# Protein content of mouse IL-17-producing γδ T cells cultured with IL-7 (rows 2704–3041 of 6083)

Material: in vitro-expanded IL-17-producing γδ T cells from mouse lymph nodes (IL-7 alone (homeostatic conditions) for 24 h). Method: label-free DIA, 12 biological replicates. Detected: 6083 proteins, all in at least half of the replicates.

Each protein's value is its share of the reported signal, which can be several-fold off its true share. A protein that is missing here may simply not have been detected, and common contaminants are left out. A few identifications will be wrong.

Symbol	Accession	Share (ppm)
Nudcd1	Q6PIP5	45
Brix1	Q9DCA5	45
Nabp1	Q8BGW5	45
Kif18b	Q6PFD6	45
Ctdspl2	Q8BG15	45
Bop1	P97452	45
Ythdc2	B2RR83	45
Ncbp3	Q8BZR9	45
Ssh3	Q8K330	45
Ube2g2	P60605	45
Rpia	P47968	45
Exosc1	Q9DAA6	45
Huwe1	Q7TMY8	45
Map4k4	P97820	45
Pold3	Q9EQ28	45
Slc35a2	Q9R0M8	45
Ctr9	Q62018	45
Gpd1l	Q3ULJ0	45
Ttc38	A3KMP2	45
Eif2b5	Q8CHW4	45
Emc2	Q9CRD2	45
Kif23	E9Q5G3	45
Ercc6l	Q8BHK9	45
Map2k6	P70236	45
Syne1	Q6ZWR6	45
Dctn4	Q8CBY8	45
Smdt1	Q9DB10	45
Hexa	P29416	45
Scd4	Q6T707	44
Scyl1	Q9EQC5	44
Dab2	P98078	44
Akr1e2	Q9DCT1	44
Nckap1	P28660	44
Msmo1	Q9CRA4	44
Ergic2	Q9CR89	44
Thyn1	Q91YJ3	44
Elovl1	Q9JLJ5	44
Ormdl2	Q9CQZ0	44
Smg8	Q8VE18	44
Atp6v1c1	Q9Z1G3	44
Cd84	Q18PI6	44
Tmbim6	Q9D2C7	44
Rab4b	Q91ZR1	44
Frem2	Q6NVD0	44
Elp2	Q91WG4	44
Itpr1	P11881	44
Glyr1	Q922P9	44
Itpr3	P70227	44
Sec16a	E9QAT4	44
Golt1b	Q9CR60	44
Naa30	Q8CES0	44
Yy1	Q00899	44
Trip13	Q3UA06	44
Rab19	P35294	44
Shc1	P98083	44
Larp1	Q6ZQ58	44
Top3b	Q9Z321	44
Aida	Q8C4Q6	44
Acox3	Q9EPL9	44
Mtmr6	Q8VE11	44
Elf1	Q60775	44
Wdr33	Q8K4P0	44
Gtf2h4	O70422	44
Ptgr3	Q8BGC4	44
Mapre2	Q8R001	44
Sar1a	P36536	44
Rasa3	Q60790	44
Brd4	Q9ESU6	44
Wdr37	Q8CBE3	44
Nfatc2ip	O09130	44
Polr2d	Q9D7M8	43
Abhd10	Q6PE15	43
Pik3c3	Q6PF93	43
Tpp1	O89023	43
Supt4h1a/Supt4h1b	P63271	43
Commd2	Q8BXC6	43
Ppil3	Q9D6L8	43
Chrac1	Q9JKP8	43
Cpsf4	Q8BQZ5	43
Cggbp1	Q8BHG9	43
Akap9	Q70FJ1	43
Prr12	E9PYL2	43
Ints1	Q6P4S8	43
Ppp1r14b	Q62084	43
Ankrd54	Q91WK7	43
Rnf220	Q6PDX6	43
Xpot	Q9CRT8	43
Ybx3	Q9JKB3	43
Dtymk	P97930	43
Ankrd13a	Q80UP5	43
Slc27a4	Q91VE0	43
Oas3	Q8VI93	43
Nt5c3a	Q9D020	43
Lemd2	Q6DVA0	43
Tbc1d1	Q60949	43
Jaml	Q80UL9	43
Mpst	Q99J99	43
Serinc3	Q9QZI9	43
Bub1b	Q9Z1S0	43
Mcu	Q3UMR5	43
Adk	P55264	43
Bnip1	Q6QD59	43
Sars2	Q9JJL8	43
Cip2a	Q8BWY9	43
Hras	Q61411	43
Mia3	Q8BI84	43
Erc1	Q99MI1	43
Pqbp1	Q91VJ5	43
Dmap1	Q9JI44	43
Fam114a2	Q8VE88	43
Dtx3l	Q3UIR3	43
Pes1	Q9EQ61	43
Ssu72	Q9CY97	43
Sil1	Q9EPK6	42
Pdcd11	Q6NS46	42
Btf3l4	Q9CQH7	42
Ltn1	Q6A009	42
Xrcc4	Q924T3	42
Ubp1	Q811S7	42
Slc30a6	Q8BJM5	42
Ccr2	P51683	42
Limd2	Q8BGB5	42
Helb	Q6NVF4	42
Sqle	P52019	42
Rraga	Q80X95	42
Pex11b	Q9Z210	42
Bpgm	P15327	42
Nfyc	P70353	42
Dpm3	Q9D1Q4	42
Prune1	Q8BIW1	42
Gstk1	Q9DCM2	42
Wdr75	Q3U821	42
Wbp2	P97765	42
Zwilch	Q8R060	42
Csnk1g1	Q8BTH8	42
Dpf2	Q61103	42
Ubqln4	Q99NB8	42
Pls3	Q99K51	42
Taf5l	Q91WQ5	42
Dhps	Q3TXU5	42
Aga	Q64191	42
Ppp1r14c	Q8R4S0	42
Cetn2	Q9R1K9	42
Tnfaip8	Q921Z5	42
Sema4a	Q62178	42
Cebpz	P53569	42
Hmgn5	Q9JL35	42
Ncor1	Q60974	42
Phc3	Q8CHP6	42
Ppt2	O35448	42
Dync1i2	O88487	42
Tle3	Q08122	42
Ift22	Q9DAI2	42
Zw10	O54692	42
Rrs1	Q9CYH6	42
Mon1b	Q8BMQ8	42
Exosc3	Q7TQK4	42
Upp1	P52624	42
Man2a2	Q8BRK9	42
Sec24a	Q3U2P1	42
Hpf1	Q8CFE2	42
Cnpy4	Q8BQ47	42
Mrpl21	Q9D1N9	41
Card11	Q8CIS0	41
Aup1	P70295	41
Slc25a10	Q9QZD8	41
H2-T23	P06339	41
Utp14a	Q640M1	41
Il12rb1	Q60837	41
Maz	P56671	41
Uba5	Q8VE47	41
Smpd4	Q6ZPR5	41
Znf800	Q0VEE6	41
Ccnd3	P30282	41
Slc12a7	Q9WVL3	41
Exosc7	Q9D0M0	41
Smad4	P97471	41
Dctn6	Q9WUB4	41
Mrps10	Q80ZK0	41
H6pd	Q8CFX1	41
Ghitm	Q91VC9	41
Agpat1	O35083	41
Riok1	Q922Q2	41
Sppl2a	Q9JJF9	41
Ubr5	Q80TP3	41
Pola1	P33609	41
Stap1	Q9JM90	41
Rab3gap2	Q8BMG7	41
Cpox	P36552	41
Exosc9	Q9JHI7	41
Slc4a2	P13808	41
Ctdsp1	P58466	41
Os9	Q8K2C7	41
Cyld	Q80TQ2	41
Cdkn2aip	Q8BI72	41
Birc5	O70201	41
Dohh	Q99LN9	41
Ado	Q6PDY2	41
Praf2	Q9JIG8	41
Kmt2d	Q6PDK2	41
Scamp2	Q9ERN0	41
Nr3c1	P06537	41
Cltb	Q6IRU5	41
Rorc	P51450	41
Uimc1	Q5U5Q9	41
Mov10	P23249	41
Rbm10	Q99KG3	41
Otulinl	Q3TVP5	41
Mis18bp1	Q80WQ8	41
Abhd12	Q99LR1	41
Dcaf13	Q6PAC3	41
Lig3	P97386	40
Setd7	Q8VHL1	40
Rcor1	Q8CFE3	40
Phf6	Q9D4J7	40
Crebbp	P45481	40
Babam2	Q8K3W0	40
Smndc1	Q8BGT7	40
Aatf	Q9JKX4	40
Prkcd	P28867	40
Aldob	Q91Y97	40
Tmem214	Q8BM55	40
Fkbp15	Q6P9Q6	40
Asf1b	Q9DAP7	40
Hspa2	P17156	40
Vti1b	O88384	40
Gpkow	Q56A08	40
Efr3a	Q8BG67	40
Nelfe	P19426	40
Hacd3	Q8K2C9	40
Ddx50	Q99MJ9	40
Gclm	O09172	40
Vma22	Q8VE99	40
Kdm3b	Q6ZPY7	40
Eif4e2	Q8BMB3	40
Agfg2	Q80WC7	40
Rab11fip1	Q9D620	40
Cops3	O88543	40
Utp18	Q5SSI6	40
Ccnk	O88874	40
Arb2a	Q3TNH5	40
Tmx2	Q9D710	40
Hddc2	Q3SXD3	40
Mif4gd	Q3UBZ5	40
Casp7	P97864	40
Enoph1	Q8BGB7	40
Khnyn	Q80U38	40
Bysl	O54825	40
Rinl	Q80UW3	40
Epsti1	Q8VDI1	40
Slirp	Q9D8T7	40
Cmtr1	Q9DBC3	40
Gabpa	Q00422	40
Rbm7	Q9CQT2	40
Ptgr1	Q91YR9	40
Rsrc2	A2RTL5	40
Mrpl9	Q99N94	40
Cd2	P08920	40
Golga7	Q91W53	39
Yipf3	Q3UDR8	39
Pnpo	Q91XF0	39
Inf2	Q0GNC1	39
Rnasel	Q05921	39
Rhof	Q8BYP3	39
Hook3	Q8BUK6	39
B4galt1	P15535	39
Kpna1	Q60960	39
Prpf39	Q8K2Z2	39
Wbp11	Q923D5	39
Nfatc3	P97305	39
Wls	Q6DID7	39
Washc2	Q6PGL7	39
Mre11	Q61216	39
Armc10	Q9D0L7	39
Trmt1l	A2RSY6	39
Nxn	P97346	39
Tut4	B2RX14	39
Usp3	Q91W36	39
Bag1	Q60739	39
Exoc7	O35250	39
Mdc1	Q5PSV9	39
Mpc2	Q9D023	39
Psmg2	Q9EST4	39
Sptlc1	O35704	39
Nde1	Q9CZA6	39
Znf622	Q91VY9	39
Mtch1	Q791T5	39
Nhlrc2	Q8BZW8	39
Raf1	Q99N57	39
Ccdc22	Q9JIG7	39
Cdc40	Q9DC48	39
Leo1	Q5XJE5	39
Nup37	Q9CWU9	39
Tmem176a	Q9DCS1	39
Grap	Q9CX99	39
Ogfr	Q99PG2	39
Parp2	O88554	39
Rgn	Q64374	39
Itk	Q03526	39
Exoc5	Q3TPX4	39
Lztfl1	Q9JHQ5	39
Fto	Q8BGW1	39
Cops7a	Q9CZ04	39
Rbm5	Q91YE7	39
Ythdf2	Q91YT7	39
Parp9	Q8CAS9	39
Crbn	Q8C7D2	39
Gpalpp1	Q69ZC8	39
Psme4	Q5SSW2	38
Sel1l	Q9Z2G6	38
Clybl	Q8R4N0	38
Akt2	Q60823	38
Cog2	Q921L5	38
Wdfy2	Q8BUB4	38
Smap1	Q91VZ6	38
Tada3	Q8R0L9	38
Zmiz2	Q8CIE2	38
Cenpc	P49452	38
Gtf2a1	Q99PM3	38
Golga2	Q921M4	38
Znfx1	Q8R151	38
Hectd3	Q3U487	38
Sla	Q60898	38
Dis3l2	Q8CI75	38
Ap1s1	P61967	38
Mast3	Q3U214	38
Zfand1	Q8BFR6	38
Pdlim5	Q8CI51	38
Pon3	Q62087	38
Gpr183	Q3U6B2	38
Tmem87a	Q8BXN9	38
Stx12	Q9ER00	38
Usp15	Q8R5H1	38
Tbrg4	Q91YM4	38
Rbmx2	Q8R0F5	38
Kif22	Q3V300	38
Zcchc17	Q9ESX4	38
Thbs1	P35441	38